Title: Protein abundance in cultured Pseudomonas stutzeri 273 cells (1 to 408 of 2041)

Pseudomonas stutzeri 273 is a marine bacterium isolated from East China Sea sediment and grown here in rich LB broth. The study examines how L-cysteine improves its resistance to cadmium. Threonine dehydratase is usually known as an enzyme that breaks down threonine, but in this strain the study finds that it can also strip sulfur from L-cysteine to release hydrogen sulfide, which precipitates cadmium as cadmium sulfide nanoparticles. This page pools the wild type and a threonine dehydratase deletion mutant, grown with or without L-cysteine or cadmium, into one view of what the cells contain.

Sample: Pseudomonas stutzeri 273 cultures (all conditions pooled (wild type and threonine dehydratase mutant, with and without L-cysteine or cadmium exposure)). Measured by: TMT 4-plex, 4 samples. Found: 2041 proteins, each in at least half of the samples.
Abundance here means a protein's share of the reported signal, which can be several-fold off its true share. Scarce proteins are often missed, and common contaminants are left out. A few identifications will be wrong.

gene,protein,share (%)
dnaK,Chaperone protein DnaK,0.69
groEL,Chaperonin GroEL,0.65
fusA,Elongation factor G,0.56
rpoC,DNA-directed RNA polymerase subunit beta,0.53
PS273GM_21905,NAD-glutamate dehydrogenase,0.53
PS273GM_21330,Isocitrate dehydrogenase,0.49
PS273GM_18065,Sugar ABC transporter substrate-binding protein,0.49
rpoB,DNA-directed RNA polymerase subunit beta,0.47
PS273GM_09325,Uncharacterized protein,0.42
PS273GM_20535,ABC transporter permease,0.41
PS273GM_16450,Acetyl-CoA hydrolase,0.4
sucD,Succinate--CoA ligase,0.38
PS273GM_00825,5-aminolevulinic acid synthase,0.38
PS273GM_21715,2-oxoglutarate dehydrogenase E1 component,0.37
PS273GM_19175,Aconitate hydratase B,0.36
PS273GM_20425,Methylmalonate-semialdehyde dehydrogenase (Acylating),0.35
atpA,ATP synthase subunit alpha,0.35
PS273GM_04520,Pyruvate dehydrogenase E1 component,0.33
PS273GM_04525,Acetyltransferase component of pyruvate dehydrogenase complex,0.33
sucC,Succinate--CoA ligase,0.33
PS273GM_18665,Aconitate hydratase,0.33
htpG,Chaperone protein HtpG,0.31
clpB,Chaperone protein ClpB,0.31
metE,5-methyltetrahydropteroyltriglutamate--homocysteine methyltransferase,0.31
PS273GM_19115,Methionine synthase,0.29
tuf,Elongation factor Tu,0.29
PS273GM_12215,Indolepyruvate ferredoxin oxidoreductase,0.29
rplB,50S ribosomal protein L2,0.28
PS273GM_21725,Succinate dehydrogenase flavoprotein subunit,0.28
atpD,ATP synthase subunit beta,0.28
pnp,Polyribonucleotide nucleotidyltransferase,0.27
rplA,50S ribosomal protein L1,0.27
PS273GM_13755,Phosphate acetyltransferase,0.26
lysS,Lysine--tRNA ligase,0.26
PS273GM_20875,4-hydroxyphenylpyruvate dioxygenase,0.26
PS273GM_21740,Citrate synthase,0.26
PS273GM_14010,Amino acid ABC transporter substrate-binding protein,0.26
PS273GM_06385,C4-dicarboxylate ABC transporter,0.25
tsf,Elongation factor Ts,0.25
PS273GM_10765,PrkA family serine protein kinase,0.25
PS273GM_15740,Alkene reductase,0.25
PS273GM_05550,C4-dicarboxylate ABC transporter substrate-binding protein,0.24
PS273GM_11700,Rieske (2Fe-2S) protein,0.24
rpoA,DNA-directed RNA polymerase subunit alpha,0.24
PS273GM_15965,Glyceraldehyde-3-phosphate dehydrogenase,0.23
PS273GM_00840,Asparagine synthase (Glutamine-hydrolyzing),0.23
PS273GM_21705,Dihydrolipoyl dehydrogenase,0.23
glcB,Malate synthase G,0.23
CH92_15265,Glutaredoxin,0.23
PS273GM_14350,Bifunctional protein PutA,0.22
PS273GM_06220,ABC transporter substrate-binding protein,0.22
ilvC,Ketol-acid reductoisomerase (NADP(+)),0.22
PS273GM_16735,Peptidyl-prolyl cis-trans isomerase,0.22
lon,Lon protease,0.22
PS273GM_02420,Acetyl-CoA carboxylase biotin carboxylase subunit,0.22
PS273GM_10860,4-aminobutyrate transaminase,0.21
PS273GM_21415,Phosphoenolpyruvate synthase,0.21
PS273GM_11660,"Formaldehyde dehydrogenase, glutathione-independent",0.21
PS273GM_21380,Isocitrate lyase,0.21
purL,Phosphoribosylformylglycinamidine synthase,0.21
PS273GM_12220,Amino acid dehydrogenase,0.21
carB,Carbamoyl-phosphate synthase large chain,0.2
rplL,50S ribosomal protein L7/L12,0.2
PS273GM_23070,Electron transfer flavoprotein-ubiquinone oxidoreductase,0.2
rnr,Ribonuclease R,0.2
nosZ,Nitrous-oxide reductase,0.2
PS273GM_17760,Chemotaxis protein CheW,0.19
PS273GM_08975,Glutamine synthetase,0.19
rpsH,30S ribosomal protein S8,0.19
PS273GM_21335,"Isocitrate dehydrogenase, NADP-dependent",0.19
PS273GM_03605,Aldehyde dehydrogenase,0.19
aspS,Aspartate--tRNA(Asp/Asn) ligase,0.19
ilvD,Dihydroxy-acid dehydratase,0.19
PS273GM_10560,Fimbrial protein,0.18
PS273GM_00070,Ribonucleoside-diphosphate reductase,0.18
PS273GM_20560,AMP-binding protein,0.18
PS273GM_12260,Aromatic amino acid aminotransferase,0.18
PS273GM_00835,Oxidoreductase,0.18
PS273GM_00495,Uncharacterized protein DUF4398,0.18
PS273GM_02080,Outer membrane lipoprotein-sorting protein,0.18
metG,Methionine--tRNA ligase,0.18
ileS,Isoleucine--tRNA ligase,0.18
atpF,ATP synthase subunit b,0.17
PS273GM_21430,Aconitate hydratase,0.17
PS273GM_20495,Acyl-CoA dehydrogenase,0.17
PS273GM_13865,Fumarate hydratase class I,0.17
mfd,Transcription-repair-coupling factor,0.17
PS273GM_20520,Enoyl-CoA hydratase,0.17
rapA,RNA polymerase-associated protein RapA,0.17
PS273GM_01725,Putative selenate ABC transporter substrate-binding protein,0.17
pheT,Phenylalanine--tRNA ligase beta subunit,0.17
glpK,Glycerol kinase,0.17
rpsG,30S ribosomal protein S7,0.17
fadB,Fatty acid oxidation complex subunit alpha,0.17
secD,Protein translocase subunit SecD,0.16
secA,Protein translocase subunit SecA,0.16
PS273GM_02340,Acetolactate synthase,0.16
leuA,2-isopropylmalate synthase,0.16
pckA,Phosphoenolpyruvate carboxykinase (ATP),0.16
gyrA,DNA gyrase subunit A,0.16
gatB,Aspartyl/glutamyl-tRNA(Asn/Gln) amidotransferase subunit B,0.16
ftsZ,Cell division protein FtsZ,0.16
napA,Periplasmic nitrate reductase,0.16
PS273GM_03285,Chemotaxis protein,0.16
PS273GM_21410,4-hydroxy-4-methyl-2-oxoglutarate aldolase,0.16
PS273GM_11975,Pilus assembly protein PilC,0.16
PS273GM_17830,Cysteine synthase,0.16
PS273GM_00830,Acetyltransferase,0.16
PS273GM_08715,ABC transporter substrate-binding protein,0.16
PS273GM_11685,Sarcosine oxidase subunit beta,0.16
PS273GM_22405,Aspartokinase,0.15
PS273GM_20580,3-methylcrotonyl-CoA carboxylase,0.15
PS273GM_05535,Chemotaxis protein,0.15
rplI,50S ribosomal protein L9,0.15
ahcY,Adenosylhomocysteinase,0.15
PS273GM_19875,Dehydrogenase,0.15
PS273GM_21490,Phospho-2-dehydro-3-deoxyheptonate aldolase,0.15
gltX,Glutamate--tRNA ligase,0.15
CAQ69_20850,"Benzoate 1,2-dioxygenase large subunit",0.15
PS273GM_20610,C4-dicarboxylate ABC transporter,0.15
lldD,L-lactate dehydrogenase,0.15
rplO,50S ribosomal protein L15,0.15
PS273GM_20795,Fumarylacetoacetase,0.15
phhB,Putative pterin-4-alpha-carbinolamine dehydratase,0.15
murF,UDP-N-acetylmuramoyl-tripeptide--D-alanyl-D-alanine ligase,0.15
PS273GM_06550,Aldehyde dehydrogenase PuuC,0.15
nqrF,Na(+)-translocating NADH-quinone reductase subunit F,0.15
PS273GM_14875,Chemotaxis protein,0.15
leuS,Leucine--tRNA ligase,0.14
PS273GM_05080,Hybrid sensor histidine kinase/response regulator,0.14
rplJ,50S ribosomal protein L10,0.14
PS273GM_10530,Malate dehydrogenase,0.14
serC,Phosphoserine aminotransferase,0.14
PS273GM_00615,Bacterioferritin,0.14
PS273GM_13935,H-NS histone,0.14
guaA,GMP synthase [glutamine-hydrolyzing],0.14
infB,Translation initiation factor IF-2,0.14
capB,Cold shock protein CapB,0.14
PS273GM_09375,D-3-phosphoglycerate dehydrogenase,0.14
PS273GM_01095,TonB-dependent copper receptor,0.14
PS273GM_01585,Long-chain fatty acid--CoA ligase,0.14
PS273GM_19050,Sulfite reductase,0.14
rhlE,ATP-dependent RNA helicase RhlE,0.13
rpsC,30S ribosomal protein S3,0.13
rpsJ,30S ribosomal protein S10,0.13
A3710_20185,TonB-dependent receptor,0.13
murA,UDP-N-acetylglucosamine 1-carboxyvinyltransferase,0.13
PS273GM_15645,OmpH family outer membrane protein,0.13
valS,Valine--tRNA ligase,0.13
PS273GM_06445,Aminotransferase,0.13
guaB,Inosine-5-monophosphate dehydrogenase,0.13
rpsL,30S ribosomal protein S12,0.13
PS273GM_23065,Electron transporter RnfB,0.13
PS273GM_12450,Nitrite reductase,0.13
PS273GM_14930,Superoxide dismutase,0.13
recA,Protein RecA,0.13
PS273GM_20830,AMP-binding protein,0.13
PS273GM_01660,RNA helicase,0.13
rplU,50S ribosomal protein L21,0.13
PS273GM_17615,Chemotaxis protein,0.13
PS273GM_18770,ABC transporter substrate-binding protein,0.13
PS273GM_15675,DNA-directed DNA polymerase,0.13
ackA,Acetate kinase,0.13
clpX,ATP-dependent Clp protease ATP-binding subunit ClpX,0.13
hslU,ATP-dependent protease ATPase subunit HslU,0.13
PS273GM_22030,Aminopeptidase N,0.13
PS273GM_10580,Glutamate synthase large subunit,0.13
PS273GM_02915,DUF541 domain-containing protein,0.13
glyS,Glycine--tRNA ligase beta subunit,0.13
cysN,Sulfate adenylyltransferase subunit 1,0.13
PS273GM_10805,Aminoglycoside phosphotransferase,0.12
CH92_15505,Cold-shock protein,0.12
PS273GM_06440,Spermidine/putrescine ABC transporter substrate-binding protein PotF,0.12
eno,Enolase,0.12
uppS,"Ditrans,polycis-undecaprenyl-diphosphate synthase ((2E,6E)-farnesyl-diphosphate specific)",0.12
dnaJ,Chaperone protein DnaJ,0.12
tig,Trigger factor,0.12
PS273GM_14685,Sigma-54-dependent Fis family transcriptional regulator,0.12
PS273GM_21500,Outer membrane lipoprotein I,0.12
PS273GM_10840,Spermidine/putrescine ABC transporter substrate-binding protein,0.12
PS273GM_21315,ATP-dependent Clp protease ATP-binding subunit ClpA,0.12
PS273GM_02755,Outer membrane lipid asymmetry maintenance protein MlaD,0.12
glnK,GlnK,0.12
ppc,Phosphoenolpyruvate carboxylase,0.12
tal,Transaldolase,0.12
PS273GM_13880,Pyruvate kinase,0.12
PS273GM_20570,Methylcrotonoyl-CoA carboxylase,0.12
murD,UDP-N-acetylmuramoylalanine--D-glutamate ligase,0.12
alaS,Alanine--tRNA ligase,0.12
topA,DNA topoisomerase 1,0.12
PS273GM_21840,Porin,0.12
adk,Adenylate kinase,0.12
PS273GM_03485,Protein HflC,0.12
pepA,Probable cytosol aminopeptidase,0.12
PS273GM_02035,Peroxiredoxin,0.12
PS273GM_19245,ABC transporter substrate-binding protein,0.12
polA,DNA polymerase I,0.12
atpH,ATP synthase subunit delta,0.12
PS273GM_20430,3-hydroxyisobutyrate dehydrogenase,0.12
PS273GM_11675,Sarcosine oxidase subunit alpha,0.12
hmgA,"Homogentisate 1,2-dioxygenase",0.12
PS273GM_17470,Site-determining protein,0.12
PS273GM_07600,Uncharacterized protein,0.12
rplK,50S ribosomal protein L11,0.12
PS273GM_19585,Coproporphyrinogen-III oxidase,0.11
purU,Formyltetrahydrofolate deformylase,0.11
PS273GM_09515,Glycolate oxidase subunit GlcD,0.11
glnS,Glutamine--tRNA ligase,0.11
PS273GM_16670,Maltose ABC transporter substrate-binding protein MalE,0.11
PS273GM_21435,Citrate synthase,0.11
PS273GM_02920,Ornithine decarboxylase,0.11
ppk,Polyphosphate kinase,0.11
PS273GM_10405,Heme biosynthesis operon protein HemX,0.11
purH,Bifunctional purine biosynthesis protein PurH,0.11
atpG,ATP synthase gamma chain,0.11
rplP,50S ribosomal protein L16,0.11
PS273GM_22875,Chemotaxis protein CheA,0.11
PS273GM_05680,Iron ABC transporter substrate-binding protein,0.11
PS273GM_11640,N-methylproline demethylase,0.11
PS273GM_04950,Transketolase,0.11
rpsE,30S ribosomal protein S5,0.11
PS273GM_21710,Dihydrolipoyllysine-residue succinyltransferase component of 2-oxoglutarate dehydrogenase complex,0.11
BSR09_17090,Peptidoglycan-associated lipoprotein,0.11
PS273GM_22315,Chemotaxis protein CheW,0.11
PS273GM_08100,Oligopeptidase A,0.11
PS273GM_18405,30S ribosomal protein S1,0.11
PS273GM_05880,Amino acid ABC transporter,0.11
PS273GM_11725,Energy-dependent translational throttle protein EttA,0.11
PS273GM_16990,UDP-N-acetyl-D-glucosamine dehydrogenase,0.11
PS273GM_21075,D-amino acid dehydrogenase,0.11
PS273GM_21485,2-dehydropantoate 2-reductase,0.1
PS273GM_20565,Isovaleryl-CoA dehydrogenase,0.1
PS273GM_16370,DNA starvation/stationary phase protection protein,0.1
PS273GM_11260,Outer membrane protein OmpW,0.1
PS273GM_20550,Porin,0.1
PS273GM_21095,Periplasmic serine endoprotease DegP-like,0.1
zwf,Glucose-6-phosphate 1-dehydrogenase,0.1
PS273GM_08870,Proline iminopeptidase,0.1
metK,S-adenosylmethionine synthase,0.1
alc,Probable allantoicase,0.1
rpsD,30S ribosomal protein S4,0.1
leuD,3-isopropylmalate dehydratase small subunit,0.1
orn,Oligoribonuclease,0.1
fabG,3-oxoacyl-ACP reductase,0.1
argS,Arginine--tRNA ligase,0.1
PS273GM_09425,Phosphoenolpyruvate--protein phosphotransferase,0.1
PS273GM_02265,Saccharopine dehydrogenase,0.1
sthA,Soluble pyridine nucleotide transhydrogenase,0.1
PS273GM_13670,Outer membrane lipoprotein-sorting protein,0.1
PS273GM_02750,Toluene tolerance protein,0.1
PS273GM_21045,Acetyl-CoA acetyltransferase,0.099
PS273GM_16745,Aromatic amino acid aminotransferase,0.099
PS273GM_06600,Succinate-semialdehyde dehydrogenase I,0.099
leuB,3-isopropylmalate dehydrogenase,0.099
PS273GM_11590,Glycine/betaine ABC transporter substrate-binding protein,0.099
PS273GM_04545,Acyl-CoA dehydrogenase,0.099
PS273GM_09675,YicC family protein,0.099
PS273GM_06880,DNA-binding response regulator,0.098
PS273GM_22210,Histidine kinase,0.098
PS273GM_12240,Chemotaxis protein,0.098
PS273GM_02030,Alkyl hydroperoxide reductase subunit F,0.098
rpsB,30S ribosomal protein S2,0.098
PS273GM_23020,NADP-dependent oxidoreductase,0.097
nadE,NH(3)-dependent NAD(+) synthetase,0.097
PS273GM_20500,Acetyl-CoA acetyltransferase,0.097
PS273GM_22770,Sigma-54-dependent Fis family transcriptional regulator,0.097
purA,Adenylosuccinate synthetase,0.096
PS273GM_21460,Alpha-L-glutamate ligase-like protein,0.096
rpsK,30S ribosomal protein S11,0.096
PS273GM_00385,Chemotaxis protein,0.096
grpE,Protein GrpE,0.095
PS273GM_06795,Copper-binding protein,0.095
kdsA,2-dehydro-3-deoxyphosphooctonate aldolase,0.095
PS273GM_04305,Ferrous iron transporter C,0.095
atpC,ATP synthase epsilon chain,0.094
PS273GM_15730,S-(hydroxymethyl)glutathione dehydrogenase,0.094
PS273GM_06930,Zn-dependent hydrolase,0.094
hflB,ATP-dependent zinc metalloprotease FtsH,0.093
relA,(P)ppGpp synthetase,0.093
rne,Ribonuclease E,0.093
gyrB,DNA gyrase subunit B,0.093
PS273GM_14285,DUF4845 domain-containing protein,0.092
PS273GM_13530,Fis family transcriptional regulator,0.092
CH92_15200,Peptide chain release factor 2,0.092
PS273GM_05235,Ornithine carbamoyltransferase,0.092
arcA,Arginine deiminase,0.092
trpB,Tryptophan synthase beta chain,0.092
rpsR,30S ribosomal protein S18,0.091
PS273GM_16995,Oxidoreductase,0.091
CH92_12090,Enoyl-[acyl-carrier-protein] reductase,0.091
proS,Proline--tRNA ligase,0.091
PS273GM_14340,Lon protease,0.09
fba,Fructose-bisphosphate aldolase,0.09
mqo,Probable malate:quinone oxidoreductase,0.09
PS273GM_21470,Phosphoserine phosphatase,0.089
PS273GM_09320,DNA-binding response regulator,0.089
fbp,"Fructose-1,6-bisphosphatase class 1",0.089
PS273GM_16975,Chain-length determining protein,0.089
PS273GM_06145,RNA-binding transcriptional accessory protein,0.089
fadE,Acyl-CoA dehydrogenase,0.088
PS273GM_12650,Cytochrome C,0.088
argG,Argininosuccinate synthase,0.088
lepA,Elongation factor 4,0.088
dnaA,Chromosomal replication initiator protein DnaA,0.088
PS273GM_17975,Nitroreductase,0.088
PS273GM_21355,Adenylosuccinate lyase,0.087
pheA,Bifunctional chorismate mutase/prephenate dehydratase,0.087
CH92_08530,Nucleoid-associated protein CH92_08530,0.087
PS273GM_06590,Pimeloyl-CoA dehydrogenase large subunit,0.087
A3710_12745,Aminotransferase,0.087
rdgC,Recombination-associated protein RdgC,0.086
PS273GM_08190,Catalase,0.086
PS273GM_06460,Gamma-glutamylputrescine synthetase,0.086
PS273GM_00135,Chemotaxis protein,0.086
PS273GM_15945,NAD(P)H dehydrogenase (quinone),0.086
speE,Polyamine aminopropyltransferase,0.086
trpS,Tryptophan--tRNA ligase,0.086
PS273GM_08175,Methionine ABC transporter substrate-binding protein,0.086
PS273GM_08795,Oxaloacetate decarboxylase subunit alpha,0.085
ychF,Ribosome-binding ATPase YchF,0.085
PS273GM_19495,Malto-oligosyltrehalose synthase,0.085
PS273GM_10150,Cytochrome c domain-containing protein,0.085
PS273GM_04560,Acyl-CoA dehydrogenase,0.085
PS273GM_16900,Dienelactone hydrolase,0.085
PS273GM_14135,Threonine synthase,0.085
tolB,Protein TolB,0.085
PS273GM_03790,Thioredoxin,0.084
PS273GM_08790,Pyruvate carboxylase subunit A,0.084
asd,Aspartate-semialdehyde dehydrogenase,0.084
PS273GM_06085,Chemotaxis protein,0.083
hisA,1-(5-phosphoribosyl)-5-[(5-phosphoribosylamino)methylideneamino] imidazole-4-carboxamide isomerase,0.083
PS273GM_04470,Carbamoyltransferase,0.083
PS273GM_01750,Leucine ABC transporter subunit substrate-binding protein LivK,0.083
PS273GM_19150,Chemotaxis protein,0.083
PS273GM_09655,Reactive intermediate/imine deaminase,0.083
parE,DNA topoisomerase 4 subunit B,0.083
PS273GM_20595,Succinyl-CoA--3-ketoacid-CoA transferase,0.083
PS273GM_06360,Glucose-1-phosphate thymidylyltransferase,0.082
nqrA,Na(+)-translocating NADH-quinone reductase subunit A,0.082
PS273GM_14210,Enoyl-CoA hydratase,0.082
rplE,50S ribosomal protein L5,0.082
PS273GM_08840,"Alpha-1,4 glucan phosphorylase",0.082
PS273GM_12930,DEAD/DEAH box helicase,0.082
PS273GM_19845,Aldehyde dehydrogenase,0.081
PS273GM_08985,GTP-binding protein TypA,0.081
PS273GM_21295,Thioredoxin reductase,0.081
PS273GM_02140,Tetratricopeptide repeat protein,0.081
PS273GM_18080,Sugar ABC transporter ATP-binding protein,0.08
rplN,50S ribosomal protein L14,0.08
PS273GM_10900,Transcriptional regulator Crp,0.08
dapD,"2,3,4,5-tetrahydropyridine-2,6-dicarboxylate N-succinyltransferase",0.08
PS273GM_22535,TonB-dependent vitamin B12 receptor,0.08
PS273GM_19025,SCP-2 family sterol carrier protein,0.08
rho,Transcription termination factor Rho,0.08
PS273GM_21650,Beta-ketoacyl-[acyl-carrier-protein] synthase I,0.08
PS273GM_09870,Methylmalonate-semialdehyde dehydrogenase (Acylating),0.08
PS273GM_09660,(P)ppGpp synthetase,0.08
hemL,"Glutamate-1-semialdehyde 2,1-aminomutase",0.08
hslV,ATP-dependent protease subunit HslV,0.08
PS273GM_19545,L-threonine aldolase,0.08
PS273GM_18920,Peptidylprolyl isomerase,0.079
hemA,Glutamyl-tRNA reductase,0.079
PS273GM_10540,Pilus assembly protein PilM,0.079
PS273GM_05770,Peptidase S41,0.079
PS273GM_23110,DUF4197 domain-containing protein,0.079
PS273GM_04410,FAD-dependent oxidoreductase,0.079
PS273GM_03700,TonB-dependent receptor,0.078
PS273GM_04740,Two-component system sensor histidine kinase/response regulator,0.078
PS273GM_06990,UPF0339 protein in ptx operon 5'region,0.078
PS273GM_05050,UPF0312 protein PS273GM_05050,0.078
PS273GM_10585,Glutamate synthase,0.078
glnQ,Glutamine ABC transporter ATP-binding protein,0.078
PS273GM_16490,Outer membrane protein assembly factor BamC,0.077
PS273GM_09380,FAD-linked oxidase,0.077
PS273GM_06450,Glutamine synthetase,0.077
PS273GM_07130,C4-dicarboxylate ABC transporter,0.077
PS273GM_11670,Sarcosine oxidase subunit gamma,0.076
PS273GM_19360,Efflux pump membrane transporter,0.076
katG,Catalase-peroxidase,0.076
ffh,Signal recognition particle protein,0.076
PS273GM_19170,ABC-F family ATPase,0.076
QX25_11150,Preprotein translocase subunit YajC,0.075
PS273GM_18045,Phosphogluconate dehydratase,0.075
PS273GM_12280,Protein-glutamate methylesterase,0.075
PS273GM_18835,Exodeoxyribonuclease III,0.075
PS273GM_19700,GntR family transcriptional regulator,0.074
PS273GM_05685,"2-octaprenyl-3-methyl-6-methoxy-1,4-benzoquinol hydroxylase",0.074
PS273GM_19060,Cobalamin biosynthesis protein CobN,0.074
PS273GM_06555,Omega amino acid--pyruvate aminotransferase,0.074
PS273GM_15435,Ferredoxin,0.074
PS273GM_06730,Porin,0.074
PS273GM_21385,Porin,0.074
PS273GM_16365,Cold-shock protein,0.074
PS273GM_09710,Phosphomannomutase,0.073
hisD,Histidinol dehydrogenase,0.073
dksA,RNA polymerase-binding transcription factor DksA,0.073
rplW,50S ribosomal protein L23,0.073
rpsQ,30S ribosomal protein S17,0.073
bamD,Outer membrane protein assembly factor BamD,0.073
PS273GM_13965,UPF0246 protein PS273GM_13965,0.073
surA,Chaperone SurA,0.073
PS273GM_05200,Homoserine acetyltransferase,0.072
speA,Biosynthetic arginine decarboxylase,0.072
PS273GM_03395,Sigma-54-dependent Fis family transcriptional regulator,0.072
PS273GM_07770,Quinone oxidoreductase,0.072
pcnB,Poly(A) polymerase I,0.072
nusA,Transcription termination/antitermination protein NusA,0.072
PS273GM_07720,Ectoine/hydroxyectoine ABC transporter substrate-binding protein EhuB,0.072

The chaperones DnaK and GroEL top the list, with HtpG and ClpB further down. Translation factors (EF-G, EF-Tu, EF-Ts), RNA polymerase subunits and many TCA cycle enzymes also rank high, including aconitases, isocitrate dehydrogenase, succinyl-CoA ligase, 2-oxoglutarate dehydrogenase and citrate synthase. Both methionine synthases, MetE and the cobalamin-dependent enzyme, rank high. Values are shares of the total reporter ion signal. Signals summed across peptides tend to favour large proteins with many peptides, so very large enzymes such as RNA polymerase or NAD-glutamate dehydrogenase may rank above where their copy numbers would put them.